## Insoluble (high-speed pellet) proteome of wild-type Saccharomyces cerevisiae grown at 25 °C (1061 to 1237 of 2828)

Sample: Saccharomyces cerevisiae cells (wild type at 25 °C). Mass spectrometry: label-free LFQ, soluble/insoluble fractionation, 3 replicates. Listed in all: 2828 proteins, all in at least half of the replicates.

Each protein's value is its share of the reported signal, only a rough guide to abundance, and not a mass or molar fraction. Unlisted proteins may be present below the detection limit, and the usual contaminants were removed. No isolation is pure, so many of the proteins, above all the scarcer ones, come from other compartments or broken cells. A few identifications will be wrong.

Rank	Gene	Accession	Description	Share (ppm)	Seen in	Known location
1061	NUP53	Q03790	Nucleoporin NUP53	61	3/3	nucleus and nuclear pore complex
1062	RFS1	P38234	Protein RFS1	61	3/3	cytoplasm and membrane raft
1063	ASM4	Q05166	Nucleoporin ASM4	60	3/3	nucleus and nuclear pore complex
1064	SEC12	P11655	Guanine nucleotide-exchange factor SEC12	60	3/3	endoplasmic reticulum and Golgi
1065	GIN4	Q12263	Serine/threonine-protein kinase GIN4	60	3/3	cytoplasm and bud neck
1066	YDR476C	Q03362	Uncharacterized protein YDR476C	60	3/3	endoplasmic reticulum
1067	FET5	P43561	Iron transport multicopper oxidase FET5	60	3/3	cell membrane
1068	RPB5	P20434	DNA-directed RNA polymerases I, II, and III subunit RPABC1	60	3/3	nucleus
1069	PNO1	Q99216	Pre-rRNA-processing protein PNO1	60	3/3	cytoplasm and nucleus
1070	CHS5	Q12114	Chitin biosynthesis protein CHS5	60	3/3	Golgi
1071	NUP100	Q02629	Nucleoporin NUP100/NSP100	60	3/3	nucleus and nuclear pore complex
1072	RDL1	Q12305	Thiosulfate:glutathione sulfurtransferase	59	3/3	mitochondrion
1073	HTZ1	Q12692	Histone H2A.Z	59	3/3	nucleus and chromosome
1074	PEX11	Q12462	Peroxisomal membrane protein PMP27	59	3/3	peroxisome
1075	YBR096W	P38256	Probable thioesterase YBR096W	59	3/3	
1076	YAR1	P46683	Ankyrin repeat-containing protein YAR1	59	3/3	
1077	RPS9A	O13516	Small ribosomal subunit protein uS4A	58	3/3	cytoplasm and nucleus
1078	SBA1	P28707	Co-chaperone protein SBA1	58	3/3	
1079	ETR1	P38071	Enoyl-[acyl-carrier-protein] reductase, mitochondrial	58	3/3	mitochondrion
1080	NIF3	P53081	NGG1-interacting factor 3	58	3/3	mitochondrion
1081	HOS3	Q02959	Histone deacetylase HOS3	58	3/3	nucleus
1082	PGM1	P33401	Phosphoglucomutase 1	58	3/3	cytoplasm
1083	CYC8	P14922	General transcriptional corepressor CYC8	57	3/3	nucleus
1084	AZR1	P50080	Azole resistance protein 1	57	3/3	cell membrane
1085	SBH2	P52871	Protein transport protein SBH2	57	3/3	endoplasmic reticulum
1086	NOP9	P47077	Nucleolar protein 9	57	3/3	nucleus and nucleolus
1087	YMR295C	Q03559	Uncharacterized protein YMR295C	57	3/3	
1088	EFG1	Q3E705	rRNA-processing protein EFG1	57	3/3	nucleus and nucleolus
1089	SRM1	P21827	Guanine nucleotide exchange factor SRM1	57	3/3	nucleus
1090	BFR2	Q06631	Protein BFR2	57	3/3	nucleus and nucleolus
1091	HEM15	P16622	Ferrochelatase, mitochondrial	57	3/3	mitochondrion
1092	HNT1	Q04344	Adenosine 5'-monophosphoramidase HNT1	57	3/3	
1093	HEM1	P09950	5-aminolevulinate synthase, mitochondrial	57	3/3	mitochondrion
1094	TRM3	Q07527	tRNA (guanosine(18)-2'-O)-methyltransferase	57	3/3	cytoplasm
1095	UTP23	Q12339	rRNA-processing protein UTP23	57	3/3	mitochondrion and nucleus
1096	JIP5	Q06214	WD repeat-containing protein JIP5	56	3/3	nucleus and nucleolus
1097	HPT1	Q04178	Hypoxanthine-guanine phosphoribosyltransferase	56	3/3	cytoplasm and nucleus
1098	GSY2	P27472	Glycogen [starch] synthase isoform 2	56	3/3	cytoplasm and cytosol
1099	RPS21B	Q3E754	Small ribosomal subunit protein eS21B	56	3/3	cytoplasm
1100	RPO31	P04051	DNA-directed RNA polymerase III subunit RPC1	56	3/3	nucleus
1101	ABF2	Q02486	ARS-binding factor 2, mitochondrial	56	3/3	mitochondrion and nucleus
1102	SPB1	P25582	27S pre-rRNA (guanosine(2922)-2'-O)-methyltransferase	56	3/3	nucleus and nucleolus
1103	MRPL3	P36516	Large ribosomal subunit protein mL44	56	3/3	mitochondrion
1104	MNN10	P50108	Probable alpha-1,6-mannosyltransferase MNN10	56	3/3	endoplasmic reticulum and Golgi
1105	MEX67	Q99257	mRNA export factor MEX67	55	3/3	nucleus and cytoplasm
1106	RAP1	P11938	DNA-binding protein RAP1	55	3/3	nucleus and chromosome
1107	PAN5	P38787	2-dehydropantoate 2-reductase	55	3/3	
1108	LSM4	P40070	LSM complex subunit LSM4	55	3/3	nucleus and cytoplasm
1109	LAP3	Q01532	Cysteine proteinase 1, mitochondrial	55	3/3	cytoplasm and mitochondrion
1110	ERG4	P25340	Delta(24(24(1)))-sterol reductase ERG4	55	3/3	endoplasmic reticulum
1111	SYH1	Q02875	SMY2 homolog 2	55	3/3	cytoplasm
1112	CCR4	P31384	CCR4-Not complex 3'-5'-exoribonuclease subunit Ccr4	55	3/3	cytoplasm and nucleus
1113	MSS51	P32335	Protein MSS51, mitochondrial	55	3/3	mitochondrion
1114	NOP14	Q99207	Nucleolar complex protein 14	55	3/3	nucleus and nucleolus
1115	BOS1	P25385	Protein transport protein BOS1	55	3/3	Golgi and endoplasmic reticulum
1116	CRZ1	P53968	Transcriptional regulator CRZ1	55	3/3	nucleus and cytoplasm
1117	MAP2	P38174	Methionine aminopeptidase 2	55	3/3	cytoplasm
1118	POL5	P39985	rDNA transcriptional regulator POL5	55	3/3	nucleus and nucleolus
1119	CDC11	P32458	Cell division control protein 11	54	3/3	membrane and bud neck
1120	ISD11	Q6Q560	Protein ISD11	54	3/3	mitochondrion
1121	VMS1	Q04311	tRNA endonuclease VMS1	54	3/3	cytoplasm and mitochondrion
1122	PCT1	P13259	Choline-phosphate cytidylyltransferase	54	3/3	membrane
1123	POM34	Q12445	Nucleoporin POM34	54	3/3	nucleus and nuclear pore complex
1124	RPN12	P32496	26S proteasome regulatory subunit RPN12	54	3/3	
1125	UBP6	P43593	Ubiquitin carboxyl-terminal hydrolase 6	54	3/3	
1126	ELP2	P42935	Elongator complex protein 2	54	3/3	cytoplasm and nucleus
1127	IVY1	Q04934	Protein IVY1	54	3/3	vacuole
1128	QCR8	P08525	Cytochrome b-c1 complex subunit 8, mitochondrial	54	3/3	mitochondrion
1129	YMC1	P32331	Mitochondrial glycine transporter YMC1	54	3/3	mitochondrion
1130	SMI1	P32566	Cell wall assembly regulator SMI1	53	3/3	nucleus
1131	ARP2	P32381	Actin-related protein 2	53	3/3	cytoplasm and cytoskeleton
1132	TAF6	P53040	SAGA complex/transcription factor TFIID complex subunit TAF6	53	3/3	nucleus and cytoplasm
1133	LYS9	P38999	Saccharopine dehydrogenase [NADP(+), L-glutamate-forming]	53	3/3	
1134	SNC2	P33328	Synaptobrevin homolog 2	53	3/3	endomembrane system
1135	YDL086W	Q07505	Putative carboxymethylenebutenolidase	53	3/3	
1136	ORM1	P53224	Protein ORM1	53	3/3	endoplasmic reticulum
1137	RRP15	Q06511	Ribosomal RNA-processing protein 15	53	3/3	nucleus and nucleolus
1138	PDX1	P16451	Pyruvate dehydrogenase complex protein X component, mitochondrial	53	3/3	mitochondrion
1139	ECM29	P38737	Proteasome component ECM29	53	3/3	cytoplasm and nucleus
1140	SHS1	Q07657	Seventh homolog of septin 1	53	3/3	membrane and bud neck
1141	BEM2	P39960	GTPase-activating protein BEM2/IPL2	53	3/3	
1142	STT4	P37297	Phosphatidylinositol 4-kinase STT4	52	3/3	
1143	SFB2	P53953	SED5-binding protein 2	52	3/3	cytoplasm and Golgi
1144	HYR1	P40581	Glutathione peroxidase-like peroxiredoxin HYR1	52	3/3	cytoplasm and mitochondrion
1145	ETT1	Q08421	Enhancer of translation termination 1	52	3/3	nucleus
1146	HIS7	P33734	Imidazole glycerol phosphate synthase hisHF	52	3/3	
1147	HXT1	P32465	Low-affinity glucose transporter HXT1	52	3/3	membrane
1148	YPK1	P12688	Serine/threonine-protein kinase YPK1	52	3/3	cytoplasm and cell membrane
1149	LYP1	P32487	Lysine-specific permease	52	3/3	membrane
1150	PXR1	P53335	Protein PXR1	52	3/3	nucleus and nucleolus
1151	SPC2	Q04969	Signal peptidase complex subunit 2	52	3/3	endoplasmic reticulum
1152	EPS1	P40557	ER-retained PMA1-suppressing protein 1	52	3/3	endoplasmic reticulum
1153	SCD6	P45978	Protein SCD6	51	3/3	cytoplasm and p-body
1154	LSB3	P43603	LAS seventeen-binding protein 3	51	3/3	cytoplasm
1155	ANT1	Q06497	Peroxisomal adenine nucleotide transporter 1	51	3/3	peroxisome
1156	FET3	P38993	Iron transport multicopper oxidase FET3	51	3/3	cell membrane
1157	SVF1	Q05515	Ceramide-binding protein SVF1	51	3/3	Golgi and endoplasmic reticulum
1158	DCP2	P53550	m7GpppN-mRNA hydrolase	51	3/3	cytoplasm and p-body
1159	PRE1	P22141	Proteasome subunit beta type-4	51	3/3	cytoplasm and nucleus
1160	YJU3	P28321	Monoglyceride lipase	51	3/3	lipid droplet and cytoplasm
1161	QCR10	P37299	Cytochrome b-c1 complex subunit 10, mitochondrial	51	3/3	mitochondrion
1162	TIM9	O74700	Mitochondrial import inner membrane translocase subunit TIM9	51	3/3	mitochondrion
1163	YPR148C	Q06523	Uncharacterized protein YPR148C	51	3/3	cytoplasm
1164	ARO3	P14843	Phospho-2-dehydro-3-deoxyheptonate aldolase, phenylalanine-inhibited	51	3/3	
1165	CAF20	P12962	Cap-associated protein CAF20	51	3/3	cytoplasm
1166	RPL9B	P51401	Large ribosomal subunit protein uL6B	51	3/3	cytoplasm
1167	NVJ2	Q06833	Nucleus-vacuole junction protein 2	51	3/3	endoplasmic reticulum and nucleus
1168	NUP116	Q02630	Nucleoporin NUP116/NSP116	51	3/3	nucleus and nuclear pore complex
1169	SPA2	P23201	Protein SPA2	51	3/3	cell tip
1170	HOG1	P32485	Mitogen-activated protein kinase HOG1	50	3/3	cytoplasm and nucleus
1171	NSA2	P40078	Ribosome biogenesis protein NSA2	50	3/3	nucleus and nucleolus
1172	CIR1	P42940	Probable electron transfer flavoprotein subunit beta	50	3/3	mitochondrion
1173	NEO1	P40527	Phospholipid-transporting ATPase NEO1	50	3/3	endosome membrane and Golgi
1174	RSC3	Q06639	Chromatin structure-remodeling complex protein RSC3	50	3/3	nucleus
1175	RPL13A	Q12690	Large ribosomal subunit protein eL13A	50	3/3	cytoplasm
1176	BNI1	P41832	Protein BNI1	50	3/3	cell membrane and cell projection
1177	PRE7	P23724	Proteasome subunit beta type-6	50	3/3	cytoplasm and nucleus
1178	STO1	P34160	Nuclear cap-binding protein complex subunit 1	50	3/3	nucleus and cytoplasm
1179	RAD23	P32628	UV excision repair protein RAD23	50	3/3	nucleus and cytoplasm
1180	SLT2	Q00772	Mitogen-activated protein kinase SLT2/MPK1	50	3/3	
1181	DFM1	Q12743	DER1-like family member protein 1	50	3/3	endoplasmic reticulum
1182	AIM24	P47127	Altered inheritance of mitochondria protein 24, mitochondrial	50	3/3	mitochondrion
1183	DNM1	P54861	Dynamin-related protein DNM1	50	3/3	mitochondrion
1184	STE18	P18852	Guanine nucleotide-binding protein subunit gamma	50	3/3	membrane
1185	PUS1	Q12211	tRNA pseudouridine synthase 1	49	3/3	nucleus
1186	SEC62	P21825	Translocation protein SEC62	49	3/3	endoplasmic reticulum
1187	ELP3	Q02908	Elongator complex protein 3	49	3/3	cytoplasm and nucleus
1188	RAD27	P26793	Flap endonuclease 1	49	3/3	nucleus and nucleolus
1189	RER1	P25560	Protein RER1	49	3/3	Golgi
1190	NAB2	P32505	Nuclear polyadenylated RNA-binding protein NAB2	49	3/3	nucleus and cytoplasm
1191	TAF12	Q03761	SAGA complex/transcription factor TFIID complex subunit TAF12	49	3/3	nucleus
1192	CHS3	P29465	Chitin synthase 3	49	3/3	cell membrane and bud neck
1193	ESS1	P22696	Peptidyl-prolyl cis-trans isomerase ESS1	49	3/3	cytoplasm and nucleus
1194	ATF2	P53296	Alcohol O-acetyltransferase 2	49	3/3	lipid droplet and endoplasmic reticulum
1195	NSG1	P38837	Protein NSG1	49	3/3	endoplasmic reticulum
1196	RIM2	P38127	Mitochondrial pyrimidine nucleotide transporter RIM2	49	3/3	mitochondrion
1197	ARG4	P04076	Argininosuccinate lyase	49	3/3	
1198	SRC1	Q03707	Inner nuclear membrane protein SRC1	49	3/3	nucleus
1199	MPD1	Q12404	Protein disulfide-isomerase MPD1	49	3/3	endoplasmic reticulum
1200	HRR25	P29295	Casein kinase I homolog HRR25	49	3/3	cytoplasm and nucleus
1201	GDI1	P39958	Rab GDP-dissociation inhibitor	49	3/3	cytoplasm
1202	DBP10	Q12389	ATP-dependent RNA helicase DBP10	49	3/3	nucleus and nucleolus
1203	MRP8	P35719	Uncharacterized protein MRP8	49	3/3	cytoplasm
1204	QCR6	P00127	Cytochrome b-c1 complex subunit 6, mitochondrial	49	3/3	mitochondrion
1205	MLP2	P40457	Protein MLP2	49	3/3	nucleus and cytoplasm
1206	ZRT3	P34240	Zinc-regulated transporter 3	49	3/3	vacuole
1207	TMA20	P89886	Translation machinery-associated protein 20	48	3/3	cytoplasm
1208	SAS4	Q04003	Something about silencing protein 4	48	3/3	nucleus
1209	RSC9	Q03124	Chromatin structure-remodeling complex subunit RSC9	48	3/3	nucleus
1210	RIO1	Q12196	Serine/threonine-protein kinase RIO1	48	3/3	cytoplasm
1211	NUP120	P35729	Nucleoporin NUP120	48	3/3	nucleus and nuclear pore complex
1212	PFF1	P38244	Vacuolar membrane protease	48	3/3	vacuole
1213	YND1	P40009	Golgi apyrase	47	3/3	Golgi and membrane
1214	NSG2	P53898	Protein NSG2	47	3/3	endoplasmic reticulum
1215	GRE3	P38715	NADPH-dependent aldose reductase GRE3	47	3/3	cytoplasm and nucleus
1216	SVL3	Q03088	Styryl dye vacuolar localization protein 3	47	3/3	cytoplasm and bud
1217	GCD14	P46959	tRNA (adenine(58)-N(1))-methyltransferase catalytic subunit TRM61	47	3/3	nucleus
1218	VTC5	P38966	Vacuole transporter chaperone complex subunit 5	47	3/3	vacuole
1219	SRP102	P36057	Signal recognition particle receptor subunit beta	47	3/3	endoplasmic reticulum
1220	BNA4	P38169	Kynurenine 3-monooxygenase	47	3/3	mitochondrion
1221	NYV1	Q12255	Vacuolar v-SNARE NYV1	47	3/3	vacuole
1222	YFR006W	P43590	Uncharacterized peptidase YFR006W	47	3/3	membrane
1223	GCD1	P09032	Translation initiation factor eIF2B subunit gamma	47	3/3	cytoplasm and cytosol
1224	ACP1	P32463	Acyl carrier protein, mitochondrial	47	3/3	mitochondrion
1225	YIM1	P28625	Protein YIM1	46	3/3	lipid droplet and mitochondrion
1226	SMY2	P32909	Protein SMY2	46	3/3	cytoplasm
1227	MRPS17	Q03246	Small ribosomal subunit protein uS17m	46	3/3	mitochondrion
1228	AIM9	P40053	Altered inheritance of mitochondria protein 9, mitochondrial	46	3/3	mitochondrion
1229	LSB1	P53281	LAS seventeen-binding protein 1	46	3/3	cytoplasm and nucleus
1230	RQC1	Q05468	Ribosome quality control complex subunit 1	46	3/3	cytoplasm
1231	MBR1	P23493	Mitochondrial biogenesis regulation protein 1	46	2/3	mitochondrion
1232	PTH2	P34222	Peptidyl-tRNA hydrolase 2	46	3/3	cytoplasm
1233	NOB1	Q08444	20S-pre-rRNA D-site endonuclease NOB1	46	3/3	cytoplasm and nucleus
1234	HEK2	P38199	Heterogeneous nuclear rnp K-like protein 2	46	3/3	cytoplasm and p-body
1235	CCC1	P47818	Protein CCC1	46	3/3	Golgi and vacuole
1236	DGK1	Q12382	CTP-dependent diacylglycerol kinase 1	46	3/3	endoplasmic reticulum and nucleus
1237	TMA17	Q12513	Translation machinery-associated protein 17	46	3/3	cytoplasm and nucleus